Proteome of CD3/CD28-stimulated blood T cells from treatment-naïve rheumatoid arthritis patients (Homo sapiens), vehicle control [1-249 of 3999]

Pan T cells were isolated by negative magnetic selection from frozen peripheral blood mononuclear cells of people newly diagnosed with rheumatoid arthritis who had not yet been treated. They were stimulated with anti-CD3/CD28 beads in a medium formulated to resemble human plasma. They received only the DMSO vehicle for 24 hours and serve as the untreated reference for the study's tests of an MTHFD1/2 inhibitor and of methotrexate.

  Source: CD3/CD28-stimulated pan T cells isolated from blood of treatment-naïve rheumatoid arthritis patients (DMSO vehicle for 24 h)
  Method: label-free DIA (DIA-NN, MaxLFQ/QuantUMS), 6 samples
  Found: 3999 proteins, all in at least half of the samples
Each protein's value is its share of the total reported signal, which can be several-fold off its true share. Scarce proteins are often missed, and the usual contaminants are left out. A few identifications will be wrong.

1. H4C1 – Histone H4 [6.9%]
2. H2AX – Histone H2AX [6%]
3. H2BC5 – Histone H2B type 1-D [3.7%]
4. H3-3A – Histone H3.3 [3.3%]
5. ACTB – Actin, cytoplasmic 1 [3.1%]
6. H1-2 – Histone H1.2 [2.3%]
7. H1-5 – Histone H1.5 [1.6%]
8. H2BC21 – Histone H2B type 2-E [1.2%]
9. RPS27A – Ubiquitin-ribosomal protein eS31 fusion protein [1.1%]
10. GAPDH – Glyceraldehyde-3-phosphate dehydrogenase [0.94%]
11. H2AC11/H2AC12/H2AC14/… – Histone H2A type 1 [0.93%]
12. EEF1A1 – Elongation factor 1-alpha 1 [0.92%]
13. ENO1 – Alpha-enolase [0.76%]
14. LDHA – L-lactate dehydrogenase A chain [0.73%]
15. HSP90AA1 – Heat shock protein HSP 90-alpha [0.7%]
16. HSPA9 – Stress-70 protein, mitochondrial [0.65%]
17. VIM – Vimentin [0.61%]
18. PFN1 – Profilin-1 [0.57%]
19. HSPA8 – Heat shock cognate 71 kDa protein [0.54%]
20. HSP90AB1 – Heat shock protein HSP 90-beta [0.49%]
21. HNRNPA2B1 – Heterogeneous nuclear ribonucleoproteins A2/B1 [0.48%]
22. PKM – Pyruvate kinase PKM [0.46%]
23. HSP90B1 – Endoplasmin [0.46%]
24. CORO1A – Coronin-1A [0.44%]
25. H1-4 – Histone H1.4 [0.42%]
26. PPIA – Peptidyl-prolyl cis-trans isomerase A [0.41%]
27. HMGB1 – High mobility group protein B1 [0.38%]
28. MYH9 – Myosin-9 [0.38%]
29. HNRNPA1 – Heterogeneous nuclear ribonucleoprotein A1 [0.37%]
30. CFL1 – Cofilin-1 [0.36%]
31. EEF2 – Elongation factor 2 [0.33%]
32. H2AC21 – Histone H2A type 2-B [0.32%]
33. MSN – Moesin [0.31%]
34. NPM1 – Nucleophosmin [0.3%]
35. LCP1 – Plastin-2 [0.29%]
36. LDHB – L-lactate dehydrogenase B chain [0.29%]
37. TUBB – Tubulin beta chain [0.27%]
38. ALDOA – Fructose-bisphosphate aldolase A [0.26%]
39. HSPA5 – Endoplasmic reticulum chaperone BiP [0.26%]
40. H1-3 – Histone H1.3 [0.25%]
41. RAN – GTP-binding nuclear protein Ran [0.25%]
42. RPS8 – Small ribosomal subunit protein eS8 [0.25%]
43. H2AZ2/H2AZ1 – Histone H2A.V [0.24%]
44. HMGN2 – Non-histone chromosomal protein HMG-17 [0.24%]
45. TUBA1C – Tubulin alpha-1C chain [0.23%]
46. NCL – Nucleolin [0.23%]
47. PGK1 – Phosphoglycerate kinase 1 [0.23%]
48. HNRNPU – Heterogeneous nuclear ribonucleoprotein U [0.23%]
49. HLA-A – HLA class I histocompatibility antigen, A alpha chain [0.22%]
50. RPS14 – Small ribosomal subunit protein uS11 [0.21%]
51. RPS3A – Small ribosomal subunit protein eS1 [0.21%]
52. HNRNPD – Heterogeneous nuclear ribonucleoprotein D0 [0.21%]
53. RPS3 – Small ribosomal subunit protein uS3 [0.21%]
54. CAP1 – Adenylyl cyclase-associated protein 1 [0.21%]
55. RPL7A – Large ribosomal subunit protein eL8 [0.2%]
56. HNRNPC – Heterogeneous nuclear ribonucleoproteins C1/C2 [0.2%]
57. TUBA4A – Tubulin alpha-4A chain [0.2%]
58. HNRNPA3 – Heterogeneous nuclear ribonucleoprotein A3 [0.2%]
59. SLC25A6 – ADP/ATP translocase 3 [0.19%]
60. ACLY – ATP-citrate synthase [0.19%]
61. RPS20 – Small ribosomal subunit protein uS10 [0.19%]
62. ANXA1 – Annexin A1 [0.19%]
63. RPS13 – Small ribosomal subunit protein uS15 [0.18%]
64. TNPO1 – Transportin-1 [0.18%]
65. YWHAZ – 14-3-3 protein zeta/delta [0.18%]
66. RPS6 – Small ribosomal subunit protein eS6 [0.18%]
67. RPS2 – Small ribosomal subunit protein uS5 [0.18%]
68. ANXA2 – Annexin A2 [0.17%]
69. TPI1 – Triosephosphate isomerase [0.17%]
70. RPL14 – Large ribosomal subunit protein eL14 [0.17%]
71. PSME2 – Proteasome activator complex subunit 2 [0.17%]
72. RPS25 – Small ribosomal subunit protein eS25 [0.17%]
73. ANXA6 – Annexin A6 [0.17%]
74. RPL12 – Large ribosomal subunit protein uL11 [0.16%]
75. RPL31 – Large ribosomal subunit protein eL31 [0.16%]
76. RPS27 – Small ribosomal subunit protein eS27 [0.16%]
77. RPL36 – Large ribosomal subunit protein eL36 [0.16%]
78. RPS19 – Small ribosomal subunit protein eS19 [0.16%]
79. FLNA – Filamin-A [0.16%]
80. ATP5F1A – ATP synthase F(1) complex subunit alpha, mitochondrial [0.16%]
81. RPS18 – Small ribosomal subunit protein uS13 [0.16%]
82. RPS4X – Small ribosomal subunit protein eS4, X isoform [0.15%]
83. RPL23A – Large ribosomal subunit protein uL23 [0.15%]
84. RPL15 – Large ribosomal subunit protein eL15 [0.15%]
85. HSPD1 – 60 kDa heat shock protein, mitochondrial [0.15%]
86. RPL13A – Large ribosomal subunit protein uL13 [0.15%]
87. RPL18A – Large ribosomal subunit protein eL20 [0.15%]
88. HMGB2 – High mobility group protein B2 [0.15%]
89. HMGA1 – High mobility group protein HMG-I/HMG-Y [0.15%]
90. SLC25A3 – Solute carrier family 25 member 3 [0.14%]
91. EIF4A1 – Eukaryotic initiation factor 4A-I [0.14%]
92. RAP1A – Ras-related protein Rap-1A [0.14%]
93. RPS9 – Small ribosomal subunit protein uS4 [0.14%]
94. RPL23 – Large ribosomal subunit protein uL14 [0.14%]
95. AHSA1 – Activator of 90 kDa heat shock protein ATPase homolog 1 [0.14%]
96. RPL3 – Large ribosomal subunit protein uL3 [0.14%]
97. RPS5 – Small ribosomal subunit protein uS7 [0.14%]
98. HNRNPK – Heterogeneous nuclear ribonucleoprotein K [0.14%]
99. RAC2 – Ras-related C3 botulinum toxin substrate 2 [0.13%]
100. ARHGDIB – Rho GDP-dissociation inhibitor 2 [0.13%]
101. HLA-B – HLA class I histocompatibility antigen, B alpha chain [0.13%]
102. YBX1 – Y-box-binding protein 1 [0.13%]
103. RPS24 – Small ribosomal subunit protein eS24 [0.13%]
104. RPL8 – Large ribosomal subunit protein uL2 [0.13%]
105. RPL10A – Large ribosomal subunit protein uL1 [0.13%]
106. EIF4A3 – Eukaryotic initiation factor 4A-III [0.12%]
107. RPS28 – Small ribosomal subunit protein eS28 [0.12%]
108. SUB1 – Activated RNA polymerase II transcriptional coactivator p15 [0.12%]
109. APOE – Apolipoprotein E [0.12%]
110. RPS15A – Small ribosomal subunit protein uS8 [0.12%]
111. RPS7 – Small ribosomal subunit protein eS7 [0.12%]
112. RPL35 – Large ribosomal subunit protein uL29 [0.12%]
113. RPLP0 – Large ribosomal subunit protein uL10 [0.12%]
114. RACK1 – Small ribosomal subunit protein RACK1 [0.12%]
115. WARS1 – Tryptophan--tRNA ligase, cytoplasmic [0.12%]
116. RPL32 – Large ribosomal subunit protein eL32 [0.12%]
117. ARHGDIA – Rho GDP-dissociation inhibitor 1 [0.12%]
118. RPL4 – Large ribosomal subunit protein uL4 [0.12%]
119. RPL27A – Large ribosomal subunit protein uL15 [0.12%]
120. RPS26 – Small ribosomal subunit protein eS26 [0.12%]
121. RPL18 – Large ribosomal subunit protein eL18 [0.12%]
122. RPL21 – Large ribosomal subunit protein eL21 [0.12%]
123. XRCC6 – X-ray repair cross-complementing protein 6 [0.12%]
124. TUBB1 – Tubulin beta-1 chain [0.12%]
125. RPL17 – Large ribosomal subunit protein uL22 [0.12%]
126. PCBP1 – Poly(rC)-binding protein 1 [0.12%]
127. RPL11 – Large ribosomal subunit protein uL5 [0.12%]
128. PDCD6IP – Programmed cell death 6-interacting protein [0.12%]
129. RPL5 – Large ribosomal subunit protein uL18 [0.12%]
130. RPL19 – Large ribosomal subunit protein eL19 [0.11%]
131. CALR – Calreticulin [0.11%]
132. RPL10 – Large ribosomal subunit protein uL16 [0.11%]
133. RPS23 – Small ribosomal subunit protein uS12 [0.11%]
134. ACTN4 – Alpha-actinin-4 [0.11%]
135. RPL27 – Large ribosomal subunit protein eL27 [0.11%]
136. RPL30 – Large ribosomal subunit protein eL30 [0.11%]
137. RPL29 – Large ribosomal subunit protein eL29 [0.11%]
138. NACA – Nascent polypeptide-associated complex subunit alpha, muscle-specific form [0.11%]
139. RPL13 – Large ribosomal subunit protein eL13 [0.11%]
140. SFPQ – Splicing factor, proline- and glutamine-rich [0.11%]
141. PGAM1 – Phosphoglycerate mutase 1 [0.11%]
142. RBPJ – Recombining binding protein suppressor of hairless [0.11%]
143. RPL7 – Large ribosomal subunit protein uL30 [0.1%]
144. RPL6 – Large ribosomal subunit protein eL6 [0.1%]
145. RTRAF – RNA transcription, translation and transport factor protein [0.1%, seen in 4 of 6]
146. ACTR3 – Actin-related protein 3 [0.1%]
147. FERMT3 – Fermitin family homolog 3 [0.1%]
148. RPS10 – Small ribosomal subunit protein eS10 [0.1%]
149. HMGN4 – High mobility group nucleosome-binding domain-containing protein 4 [0.1%]
150. PDIA3 – Protein disulfide-isomerase A3 [0.1%]
151. RPL26 – Large ribosomal subunit protein uL24 [0.1%]
152. HNRNPH1 – Heterogeneous nuclear ribonucleoprotein H [0.1%]
153. ATP5F1B – ATP synthase F(1) complex subunit beta, mitochondrial [0.1%]
154. RPS11 – Small ribosomal subunit protein uS17 [0.099%]
155. RPS16 – Small ribosomal subunit protein uS9 [0.099%]
156. RPL35A – Large ribosomal subunit protein eL33 [0.099%]
157. F13A1 – Coagulation factor XIII A chain [0.097%]
158. PRDX1 – Peroxiredoxin-1 [0.097%]
159. LMNA – Prelamin-A/C [0.097%]
160. TLN1 – Talin-1 [0.096%]
161. MYL12B/MYL12A – Myosin regulatory light chain 12B [0.095%]
162. YWHAH – 14-3-3 protein eta [0.094%]
163. EEF1G – Elongation factor 1-gamma [0.093%]
164. TUBB2A – Tubulin beta-2A chain [0.093%, seen in 5 of 6]
165. RPL34 – Large ribosomal subunit protein eL34 [0.093%]
166. HLA-C – HLA class I histocompatibility antigen, C alpha chain [0.091%]
167. RBM14 – RNA-binding protein 14 [0.09%]
168. EZR – Ezrin [0.09%]
169. SERBP1 – SERPINE1 mRNA-binding protein 1 [0.088%]
170. SRSF7 – Serine/arginine-rich splicing factor 7 [0.088%]
171. ACTR2 – Actin-related protein 2 [0.088%]
172. DDX5 – Probable ATP-dependent RNA helicase DDX5 [0.087%]
173. ALDOC – Fructose-bisphosphate aldolase C [0.087%]
174. RPS15 – Small ribosomal subunit protein uS19 [0.087%]
175. HMGB3 – High mobility group protein B3 [0.086%]
176. RPL22 – Large ribosomal subunit protein eL22 [0.086%]
177. LARP1 – La-related protein 1 [0.085%]
178. RPL36A – Large ribosomal subunit protein eL42 [0.084%]
179. HNRNPM – Heterogeneous nuclear ribonucleoprotein M [0.083%]
180. HNRNPF – Heterogeneous nuclear ribonucleoprotein F [0.083%]
181. SCAF11 – Protein SCAF11 [0.083%]
182. HNRNPR – Heterogeneous nuclear ribonucleoprotein R [0.083%]
183. VCP – Transitional endoplasmic reticulum ATPase [0.082%]
184. MACROH2A1 – Core histone macro-H2A.1 [0.082%]
185. APMAP – Adipocyte plasma membrane-associated protein [0.081%]
186. YWHAB – 14-3-3 protein beta/alpha [0.081%]
187. APEX1 – DNA repair nuclease/redox regulator APEX1 [0.081%]
188. STOM – Stomatin [0.08%]
189. VDAC1 – Non-selective voltage-gated ion channel VDAC1 [0.08%]
190. C3 – Complement C3 [0.079%]
191. TKT – Transketolase [0.079%]
192. ARPC2 – Actin-related protein 2/3 complex subunit 2 [0.079%]
193. GZMH – Granzyme H [0.079%]
194. COTL1 – Coactosin-like protein [0.079%]
195. NME1 – Nucleoside diphosphate kinase A [0.079%]
196. SNRPD3 – Small nuclear ribonucleoprotein Sm D3 [0.078%]
197. PHB2 – Prohibitin-2 [0.078%]
198. SYNCRIP – Heterogeneous nuclear ribonucleoprotein Q [0.078%]
199. RPS17 – Small ribosomal subunit protein eS17 [0.078%]
200. DDX39A – ATP-dependent RNA helicase DDX39A [0.077%]
201. SRSF3 – Serine/arginine-rich splicing factor 3 [0.077%]
202. PTBP1 – Polypyrimidine tract-binding protein 1 [0.077%]
203. RBMX – RNA-binding motif protein, X chromosome [0.077%]
204. GARS1 – Glycine--tRNA ligase [0.077%]
205. ACTN1 – Alpha-actinin-1 [0.077%]
206. ARPC1B – Actin-related protein 2/3 complex subunit 1B [0.075%]
207. TMA7 – Translation machinery-associated protein 7 [0.075%]
208. PRDX2 – Peroxiredoxin-2 [0.075%]
209. DDX21 – Nucleolar RNA helicase 2 [0.074%]
210. LMNB1 – Lamin-B1 [0.074%]
211. RPL28 – Large ribosomal subunit protein eL28 [0.073%]
212. PLS1 – Plastin-1 [0.073%]
213. DEK – Protein DEK [0.073%]
214. FUS – RNA-binding protein FUS [0.073%]
215. WDR1 – WD repeat-containing protein 1 [0.072%]
216. MDH2 – Malate dehydrogenase, mitochondrial [0.072%]
217. FBL – rRNA 2'-O-methyltransferase fibrillarin [0.072%]
218. NAP1L4 – Nucleosome assembly protein 1-like 4 [0.072%]
219. PA2G4 – Proliferation-associated protein 2G4 [0.072%]
220. RPL24 – Large ribosomal subunit protein eL24 [0.072%]
221. CCT7 – T-complex protein 1 subunit eta [0.072%]
222. RHOA – Transforming protein RhoA [0.072%]
223. RAB14 – Ras-related protein Rab-14 [0.071%]
224. TUBB4A – Tubulin beta-4A chain [0.071%]
225. PPIB – Peptidyl-prolyl cis-trans isomerase B [0.07%]
226. CCT2 – T-complex protein 1 subunit beta [0.07%]
227. ADK – Adenosine kinase [0.07%]
228. NONO – Non-POU domain-containing octamer-binding protein [0.07%]
229. CANX – Calnexin [0.069%]
230. GPI – Glucose-6-phosphate isomerase [0.069%]
231. TRAP1 – Heat shock protein 75 kDa, mitochondrial [0.069%]
232. ANP32B – Acidic leucine-rich nuclear phosphoprotein 32 family member B [0.068%]
233. GSN – Gelsolin [0.068%]
234. VCL – Vinculin [0.067%]
235. PABPC1 – Polyadenylate-binding protein 1 [0.067%]
236. MDH1 – Malate dehydrogenase, cytoplasmic [0.066%]
237. TMPO – Lamina-associated polypeptide 2, isoform alpha [0.066%]
238. XRCC5 – X-ray repair cross-complementing protein 5 [0.065%]
239. HMGN1 – Non-histone chromosomal protein HMG-14 [0.065%]
240. SET – Protein SET [0.064%]
241. PLEC – Plectin [0.064%]
242. H1-10 – Histone H1.10 [0.064%]
243. PTGES3 – Prostaglandin E synthase 3 [0.064%]
244. CDC42 – Cell division control protein 42 homolog [0.062%]
245. SRSF2 – Serine/arginine-rich splicing factor 2 [0.062%]
246. ABCF1 – ATP-binding cassette sub-family F member 1 [0.062%]
247. TUBB4B – Tubulin beta-4B chain [0.062%]
248. CAPZB – F-actin-capping protein subunit beta [0.062%]
249. GBP1 – Guanylate-binding protein 1 [0.062%]

Core and linker histones lead the ranking, followed by actin, the glycolytic enzymes GAPDH, ENO1, LDHA and PKM, and chaperones. This fits metabolically active, freshly stimulated lymphocytes. Leukocyte cytoskeletal proteins such as coronin-1A (CORO1A) and plastin-2 (LCP1) are among the most abundant.